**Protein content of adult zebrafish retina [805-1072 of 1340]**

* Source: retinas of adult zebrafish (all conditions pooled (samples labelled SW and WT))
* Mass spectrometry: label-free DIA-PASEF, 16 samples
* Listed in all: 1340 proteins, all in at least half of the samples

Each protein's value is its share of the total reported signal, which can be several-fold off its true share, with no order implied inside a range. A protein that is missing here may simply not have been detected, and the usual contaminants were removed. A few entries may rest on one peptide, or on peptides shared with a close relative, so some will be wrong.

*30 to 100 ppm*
{"gene": "abcb8", "name": "Mitochondrial potassium channel ATP-binding subunit"}
{"gene": "abhd17c", "name": "Alpha/beta hydrolase domain-containing protein 17C"}
{"gene": "adprs", "name": "ADP-ribosylhydrolase ARH3"}
{"gene": "adss1", "name": "Adenylosuccinate synthetase isozyme 1"}
{"gene": "ak2", "name": "Adenylate kinase 2, mitochondrial"}
{"gene": "aktip", "name": "AKT-interacting protein"}
{"gene": "apoeb", "name": "Apolipoprotein Eb"}
{"gene": "arb2a", "name": "Cotranscriptional regulator ARB2A homolog"}
{"gene": "arglu1a", "name": "Arginine and glutamate-rich protein 1-A"}
{"gene": "arih1", "name": "E3 ubiquitin-protein ligase arih1"}
{"gene": "armh3", "name": "Armadillo-like helical domain-containing protein 3"}
{"gene": "atad1a", "name": "Outer mitochondrial transmembrane helix translocase"}
{"gene": "atg3", "name": "Ubiquitin-like-conjugating enzyme ATG3"}
{"gene": "atg4b", "name": "Cysteine protease ATG4B"}
{"gene": "atg4da", "name": "Cysteine protease atg4da"}
{"gene": "babam2", "name": "BRISC and BRCA1-A complex member 2"}
{"gene": "bccip", "name": "Protein BCCIP homolog"}
{"gene": "bmi1b/bmi1a", "name": "Polycomb complex protein BMI-1-B"}
{"gene": "bud31", "name": "Protein BUD31 homolog"}
{"gene": "cactin", "name": "Splicing factor Cactin"}
{"gene": "casc3", "name": "Protein CASC3"}
{"gene": "ccdc25", "name": "Coiled-coil domain-containing protein 25"}
{"gene": "ccdc32", "name": "Coiled-coil domain-containing protein 32"}
{"gene": "ccz1", "name": "Vacuolar fusion protein CCZ1 homolog"}
{"gene": "cdc37l1", "name": "Hsp90 co-chaperone Cdc37-like 1"}
{"gene": "cdk8", "name": "Cyclin-dependent kinase 8"}
{"gene": "cert1", "name": "Ceramide transfer protein"}
{"gene": "cfap20", "name": "Cilia- and flagella-associated protein 20"}
{"gene": "chmp2a", "name": "Charged multivesicular body protein 2a"}
{"gene": "chmp6", "name": "Charged multivesicular body protein 6"}
{"gene": "chmp7", "name": "Charged multivesicular body protein 7"}
{"gene": "chordc1", "name": "Cysteine and histidine-rich domain-containing protein 1"}
{"gene": "churc1", "name": "Protein Churchill"}
{"gene": "cisd2", "name": "CDGSH iron-sulfur domain-containing protein 2"}
{"gene": "clp1", "name": "Polyribonucleotide 5'-hydroxyl-kinase Clp1"}
{"gene": "cluh", "name": "Clustered mitochondria protein homolog"}
{"gene": "cmtr1", "name": "Cap-specific mRNA (nucleoside-2'-O-)-methyltransferase 1"}
{"gene": "cnot10", "name": "CCR4-NOT transcription complex subunit 10"}
{"gene": "cnpy1", "name": "Protein canopy-1"}
{"gene": "cnpy3", "name": "Protein canopy homolog 3"}
{"gene": "cntn5", "name": "Contactin-5"}
{"gene": "coq4", "name": "Ubiquinone biosynthesis protein COQ4 homolog, mitochondrial"}
{"gene": "cpeb4", "name": "Cytoplasmic polyadenylation element-binding protein 4"}
{"gene": "cptp", "name": "Ceramide-1-phosphate transfer protein"}
{"gene": "crad", "name": "Capping protein inhibiting regulator of actin dynamics"}
{"gene": "cwc27", "name": "Spliceosome-associated protein CWC27 homolog"}
{"gene": "cwf19l1", "name": "CWF19-like protein 1"}
{"gene": "cybc1", "name": "Cytochrome b-245 chaperone 1 homolog"}
{"gene": "cyp51", "name": "Lanosterol 14-alpha demethylase"}
{"gene": "dap1b", "name": "Death-associated protein-like 1 homolog"}
{"gene": "dbr1", "name": "Lariat debranching enzyme"}
{"gene": "decr2", "name": "Peroxisomal 2,4-dienoyl-CoA reductase [(3E)-enoyl-CoA-producing]"}
{"gene": "dennd11", "name": "DENN domain-containing protein 11"}
{"gene": "denr", "name": "Density-regulated protein"}
{"gene": "dkc1", "name": "H/ACA ribonucleoprotein complex subunit DKC1"}
{"gene": "dnal1", "name": "Dynein axonemal light chain 1"}
{"gene": "dpf3", "name": "Zinc finger protein DPF3"}
{"gene": "dph6", "name": "Diphthine--ammonia ligase"}
{"gene": "dsg2l", "name": "Desmoglein-2-like protein"}
{"gene": "dspa", "name": "Desmoplakin-A"}
{"gene": "dync2li1", "name": "Cytoplasmic dynein 2 light intermediate chain 1"}
{"gene": "echdc1", "name": "Ethylmalonyl-CoA decarboxylase"}
{"gene": "eef1akmt1", "name": "EEF1A lysine methyltransferase 1"}
{"gene": "eif3eb", "name": "Eukaryotic translation initiation factor 3 subunit E-B"}
{"gene": "eif3jb", "name": "Eukaryotic translation initiation factor 3 subunit J-B"}
{"gene": "eipr1", "name": "EARP-interacting protein homolog"}
{"gene": "elp4", "name": "Elongator complex protein 4"}
{"gene": "epha3", "name": "Ephrin type-A receptor 3"}
{"gene": "ergic1", "name": "Endoplasmic reticulum-Golgi intermediate compartment protein 1"}
{"gene": "esco2", "name": "N-acetyltransferase ESCO2"}
{"gene": "fam219a", "name": "Protein FAM219A"}
{"gene": "fbxw11b", "name": "F-box and WD repeat domain-containing 11-B"}
{"gene": "fggy", "name": "FGGY carbohydrate kinase domain-containing protein"}
{"gene": "flad1", "name": "FAD synthase"}
{"gene": "fsd1", "name": "Fibronectin type III and SPRY domain-containing protein 1"}
{"gene": "fxr1", "name": "RNA-binding protein FXR1"}
{"gene": "gatad1", "name": "GATA zinc finger domain-containing protein 1"}
{"gene": "glceb", "name": "D-glucuronyl C5-epimerase B"}
{"gene": "glra1", "name": "Glycine receptor subunit alphaZ1"}
{"gene": "grid2ip", "name": "Delphilin"}
{"gene": "grifin", "name": "Grifin"}
{"gene": "grik2", "name": "Glutamate receptor ionotropic, kainate 2"}
{"gene": "grk7b", "name": "Rhodopsin kinase grk7-b"}
{"gene": "gtpbp10", "name": "GTP-binding protein 10"}
{"gene": "hacd3", "name": "Very-long-chain (3R)-3-hydroxyacyl-CoA dehydratase"}
{"gene": "hace1", "name": "E3 ubiquitin-protein ligase HACE1"}
{"gene": "hif1an", "name": "Hypoxia-inducible factor 1-alpha inhibitor"}
{"gene": "hook1", "name": "Protein Hook homolog 1"}
{"gene": "iba57", "name": "Iron-sulfur cluster assembly factor IBA57, mitochondrial"}
{"gene": "ift172", "name": "Intraflagellar transport protein 172 homolog"}
{"gene": "impdh1b", "name": "Inosine-5'-monophosphate dehydrogenase 1b"}
{"gene": "ints10", "name": "Integrator complex subunit 10"}
{"gene": "ints12", "name": "Integrator complex subunit 12"}
{"gene": "jagn1b", "name": "Protein jagunal homolog 1-B"}
{"gene": "kat2a", "name": "Histone acetyltransferase KAT2A"}
{"gene": "katnal1", "name": "Katanin p60 ATPase-containing subunit A-like 1"}
{"gene": "kctd15", "name": "BTB/POZ domain-containing protein kctd15"}
{"gene": "kctd7", "name": "BTB/POZ domain-containing protein KCTD7"}
{"gene": "kpna5", "name": "Importin subunit alpha-6"}
{"gene": "lamc1", "name": "Laminin subunit gamma-1"}
{"gene": "large2/large1", "name": "Xylosyl- and glucuronyltransferase LARGE2s"}
{"gene": "larp7", "name": "La-related protein 7"}
{"gene": "lcp1", "name": "Plastin-2"}
{"gene": "ldb1a", "name": "LIM domain-binding protein 1-A"}
{"gene": "leg1a", "name": "Protein leg1a"}
{"gene": "lgals3bpb", "name": "Galectin-3-binding protein B"}
{"gene": "lmbrd2b", "name": "G-protein coupled receptor-associated protein LMBRD2B"}
{"gene": "lrfn1", "name": "Leucine-rich repeat and fibronectin type III domain-containing protein 1"}
{"gene": "lysmd2", "name": "LysM and putative peptidoglycan-binding domain-containing protein 2"}
{"gene": "mab21L3", "name": "Protein mab-21-like 3"}
{"gene": "mak16", "name": "Protein MAK16 homolog"}
{"gene": "mapda", "name": "N6-Methyl-AMP deaminase"}
{"gene": "mapk14b", "name": "Mitogen-activated protein kinase 14B"}
{"gene": "mboat7", "name": "Membrane-bound acylglycerophosphatidylinositol O-acyltransferase mboat7"}
{"gene": "med10", "name": "Mediator of RNA polymerase II transcription subunit 10"}
{"gene": "med12", "name": "Mediator of RNA polymerase II transcription subunit 12"}
{"gene": "med17", "name": "Mediator of RNA polymerase II transcription subunit 17"}
{"gene": "med20", "name": "Mediator of RNA polymerase II transcription subunit 20"}
{"gene": "med21", "name": "Mediator of RNA polymerase II transcription subunit 21"}
{"gene": "med6", "name": "Mediator of RNA polymerase II transcription subunit 6"}
{"gene": "micu1", "name": "Calcium uptake protein 1, mitochondrial"}
{"gene": "mif4gda", "name": "MIF4G domain-containing protein A"}
{"gene": "miga2", "name": "Mitoguardin 2"}
{"gene": "mios", "name": "GATOR2 complex protein MIOS"}
{"gene": "mkrn2", "name": "E3 ubiquitin-protein ligase makorin-2"}
{"gene": "mlec", "name": "Malectin"}
{"gene": "mrpl15", "name": "Large ribosomal subunit protein uL15m"}
{"gene": "mrpl57", "name": "Large ribosomal subunit protein mL63"}
{"gene": "mrps15", "name": "Small ribosomal subunit protein uS15m"}
{"gene": "mrps35", "name": "Small ribosomal subunit protein mS35"}
{"gene": "mrps7", "name": "Small ribosomal subunit protein uS7m"}
{"gene": "mtmr12", "name": "Myotubularin-related protein 12"}
{"gene": "mybbp1a", "name": "Myb-binding protein 1A-like protein"}
{"gene": "naa20", "name": "N-alpha-acetyltransferase 20"}
{"gene": "naa35", "name": "N-alpha-acetyltransferase 35, NatC auxiliary subunit"}
{"gene": "naa40", "name": "N-alpha-acetyltransferase 40"}
{"gene": "nadl1.2", "name": "Neural cell adhesion molecule L1.2"}
{"gene": "narfl", "name": "Cytosolic Fe-S cluster assembly factor narfl"}
{"gene": "nat14", "name": "Probable N-acetyltransferase 14"}
{"gene": "ncoa2", "name": "Nuclear receptor coactivator 2"}
{"gene": "nectin3", "name": "Nectin-3-like protein"}
{"gene": "nemp2", "name": "Nuclear envelope integral membrane protein 2"}
{"gene": "nepro", "name": "Nucleolus and neural progenitor protein"}
{"gene": "nipbla", "name": "Nipped-B-like protein A"}
{"gene": "nkiras1", "name": "NF-kappa-B inhibitor-interacting Ras-like protein 1"}
{"gene": "nrxn1a", "name": "Neurexin-1a"}
{"gene": "nup35", "name": "Nucleoporin NUP35"}
{"gene": "nxnl1", "name": "Nucleoredoxin-like protein 1"}
{"gene": "ormdl1", "name": "ORM1-like protein 1"}
{"gene": "otof", "name": "Otoferlin"}
{"gene": "P0C8S0", "name": "Small membrane A-kinase anchor protein"}
{"gene": "pak1ip1", "name": "p21-activated protein kinase-interacting protein 1-like"}
{"gene": "parn", "name": "Poly(A)-specific ribonuclease PARN"}
{"gene": "pef1", "name": "Peflin"}
{"gene": "pex16", "name": "Peroxisomal membrane protein PEX16"}
{"gene": "pih1d1", "name": "PIH1 domain-containing protein 1"}
{"gene": "pik3ip1", "name": "Phosphoinositide-3-kinase-interacting protein 1"}
{"gene": "pithd1", "name": "PITH domain-containing protein 1"}
{"gene": "plekha8", "name": "Pleckstrin homology domain-containing family A member 8"}
{"gene": "pls3", "name": "Plastin-3"}
{"gene": "ppp1r12a", "name": "Protein phosphatase 1 regulatory subunit 12A"}
{"gene": "ppp4r2a", "name": "Serine/threonine-protein phosphatase 4 regulatory subunit 2-A"}
{"gene": "prpf18", "name": "Pre-mRNA-splicing factor 18"}
{"gene": "prpf38b", "name": "Pre-mRNA-splicing factor 38B"}
{"gene": "prpf39", "name": "Pre-mRNA-processing factor 39"}
{"gene": "prrc1", "name": "Protein PRRC1"}
{"gene": "ptcd3", "name": "Small ribosomal subunit protein mS39"}
{"gene": "pum3", "name": "Pumilio homolog 3"}
{"gene": "purb", "name": "Transcriptional regulator protein Pur-beta"}
{"gene": "Q0P3X7", "name": "Synaptic plasticity regulator PANTS"}
{"gene": "qrsl1", "name": "Glutamyl-tRNA(Gln) amidotransferase subunit A, mitochondrial"}
{"gene": "rabl3", "name": "Rab-like protein 3"}
{"gene": "rbm7", "name": "RNA-binding protein 7"}
{"gene": "rbm8a", "name": "RNA-binding protein 8A"}
{"gene": "reck", "name": "Reversion-inducing cysteine-rich protein with Kazal motifs"}
{"gene": "rfx3/rfx2", "name": "Transcription factor RFX3"}
{"gene": "rgs8", "name": "Regulator of G-protein signaling 8"}
{"gene": "ric8b", "name": "Chaperone Ric-8B"}
{"gene": "rimklb", "name": "Beta-citrylglutamate synthase B"}
{"gene": "rnf141", "name": "RING finger protein 141"}
{"gene": "rnf170", "name": "E3 ubiquitin-protein ligase RNF170"}
{"gene": "rnf181", "name": "E3 ubiquitin-protein ligase RNF181"}
{"gene": "rnf213a", "name": "E3 ubiquitin-protein ligase rnf213-alpha"}
{"gene": "rp2", "name": "Protein XRP2"}
{"gene": "rsrc2", "name": "Arginine/serine-rich coiled-coil protein 2"}
{"gene": "rundc3a", "name": "RUN domain-containing protein 3A"}
{"gene": "rxrba", "name": "Retinoic acid receptor RXR-beta-A"}
{"gene": "s1pr1", "name": "Sphingosine 1-phosphate receptor 1"}
{"gene": "sacm1lb", "name": "Phosphatidylinositol-3-phosphatase SAC1-B"}
{"gene": "samhd1", "name": "Deoxynucleoside triphosphate triphosphohydrolase SAMHD1"}
{"gene": "saraf", "name": "Store-operated calcium entry-associated regulatory factor"}
{"gene": "scg2b", "name": "Secretogranin-2b"}
{"gene": "scgn", "name": "Secretagogin"}
{"gene": "scn4ab/scn4aa", "name": "Sodium channel protein type 4 subunit alpha B"}
{"gene": "sco2", "name": "Protein SCO2 homolog, mitochondrial"}
{"gene": "sde2", "name": "Splicing regulator SDE2"}
{"gene": "sdf4", "name": "45 kDa calcium-binding protein"}
{"gene": "selenof", "name": "Selenoprotein F"}
{"gene": "sepsecs", "name": "O-phosphoseryl-tRNA(Sec) selenium transferase"}
{"gene": "serhl", "name": "Serine hydrolase-like protein"}
{"gene": "setd1ba", "name": "Histone-lysine N-methyltransferase SETD1B-A"}
{"gene": "setd3", "name": "Actin-histidine N-methyltransferase"}
{"gene": "setd7", "name": "Histone-lysine N-methyltransferase SETD7"}
{"gene": "shoc2", "name": "Leucine-rich repeat protein SHOC-2"}
{"gene": "slc25a1a", "name": "Tricarboxylate transport protein A, mitochondrial"}
{"gene": "slc25a1b", "name": "Tricarboxylate transport protein B, mitochondrial"}
{"gene": "slc25a38b", "name": "Mitochondrial glycine transporter B"}
{"gene": "slc7a6os", "name": "Probable RNA polymerase II nuclear localization protein SLC7A6OS"}
{"gene": "slu7", "name": "Pre-mRNA-splicing factor SLU7"}
{"gene": "smek1", "name": "Serine/threonine-protein phosphatase 4 regulatory subunit 3"}
{"gene": "smg1", "name": "Serine/threonine-protein kinase SMG1"}
{"gene": "smyd5", "name": "Protein-lysine N-trimethyltransferase SMYD5"}
{"gene": "snf8", "name": "Vacuolar-sorting protein SNF8"}
{"gene": "snx10b", "name": "Sorting nexin-10B"}
{"gene": "snx14", "name": "Sorting nexin-14"}
{"gene": "snx17", "name": "Sorting nexin-17"}
{"gene": "spag1a", "name": "Sperm-associated antigen 1A"}
{"gene": "spata18", "name": "Mitochondria-eating protein"}
{"gene": "spcs2", "name": "Signal peptidase complex subunit 2"}
{"gene": "srgap2", "name": "SLIT-ROBO Rho GTPase-activating protein 2"}
{"gene": "srp54", "name": "Signal recognition particle subunit SRP54"}
{"gene": "stambpa", "name": "STAM-binding protein-like A"}
{"gene": "steep1", "name": "STING ER exit protein"}
{"gene": "stx18", "name": "Syntaxin-18"}
{"gene": "stxbp5l", "name": "Syntaxin-binding protein 5-like"}
{"gene": "suz12b", "name": "Polycomb protein suz12-B"}
{"gene": "taf2", "name": "Transcription initiation factor TFIID subunit 2"}
{"gene": "tapt1", "name": "Transmembrane anterior posterior transformation protein 1 homolog"}
{"gene": "tatdn1", "name": "Deoxyribonuclease TATDN1"}
{"gene": "tbx2b", "name": "T-box transcription factor TBX2b"}
{"gene": "tcf12", "name": "Transcription factor 12"}
{"gene": "tcta", "name": "T-cell leukemia translocation-altered gene protein homolog"}
{"gene": "tdrd3", "name": "Tudor domain-containing protein 3"}
{"gene": "tdrd7b", "name": "Tudor domain-containing protein 7B"}
{"gene": "tenm4", "name": "Teneurin-4"}
{"gene": "thoc7", "name": "THO complex subunit 7 homolog"}
{"gene": "thsd7aa", "name": "Thrombospondin type-1 domain-containing protein 7A"}
{"gene": "tle3a", "name": "Transducin-like enhancer protein 3-A"}
{"gene": "tmem147", "name": "BOS complex subunit TMEM147"}
{"gene": "tmem55bb", "name": "Type I phosphatidylinositol 4,5-bisphosphate 4-phosphatase-B"}
{"gene": "tradd", "name": "Tumor necrosis factor receptor type 1-associated DEATH domain protein"}
{"gene": "trappc13", "name": "Trafficking protein particle complex subunit 13"}
{"gene": "tyw1", "name": "S-adenosyl-L-methionine-dependent tRNA 4-demethylwyosine synthase TYW1"}
{"gene": "ube2f", "name": "NEDD8-conjugating enzyme UBE2F"}
{"gene": "unc119b", "name": "Protein unc-119 homolog B"}
{"gene": "usp12a", "name": "Ubiquitin carboxyl-terminal hydrolase 12A"}
{"gene": "usp46", "name": "Ubiquitin carboxyl-terminal hydrolase 46"}
{"gene": "utp15", "name": "U3 small nucleolar RNA-associated protein 15 homolog"}
{"gene": "vac14", "name": "Protein VAC14 homolog"}
{"gene": "vsx1", "name": "Visual system homeobox 1"}
{"gene": "vwa8", "name": "von Willebrand factor A domain-containing protein 8"}
{"gene": "waca", "name": "WW domain-containing adapter protein with coiled-coil"}
{"gene": "wdr18", "name": "WD repeat-containing protein 18"}
{"gene": "wdr48", "name": "WD repeat-containing protein 48"}
{"gene": "wdr55", "name": "WD repeat-containing protein 55"}
{"gene": "wdr81", "name": "WD repeat-containing protein 81"}
{"gene": "wdsub1", "name": "WD repeat, SAM and U-box domain-containing protein 1"}
{"gene": "wtap", "name": "Pre-mRNA-splicing regulator WTAP"}
{"gene": "ythdf2", "name": "YTH domain-containing family protein 2"}
{"gene": "zdhhc17", "name": "Palmitoyltransferase ZDHHC17"}
{"gene": "zgc:66022", "name": "Mitochondrial fission factor homolog B"}
{"gene": "zgc:66101", "name": "Serine/threonine-protein kinase SIK3 homolog"}
{"gene": "zgc:77058", "name": "UPF0461 protein C5orf24 homolog"}
{"gene": "zgc:77929", "name": "UPF0669 protein C6orf120 homolog"}
{"gene": "znf385b", "name": "Zinc finger protein 385B"}
{"gene": "znf711", "name": "Zinc finger protein 711"}
{"gene": "znf830", "name": "Zinc finger protein 830"}
{"gene": "zng1", "name": "Zinc-regulated GTPase metalloprotein activator 1"}